NCU08330 DJ-1/PfpI domain-containing protein, Neurospora crassa

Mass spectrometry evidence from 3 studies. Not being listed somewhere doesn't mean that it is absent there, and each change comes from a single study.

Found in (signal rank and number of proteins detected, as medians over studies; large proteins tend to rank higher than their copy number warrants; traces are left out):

  cultured cells — no. 510 of 3200 (2 studies, 180 to 830)
  conidia — no. 850 of 3600 (1 study)
  mycelium — no. 1100 of 3600 (1 study)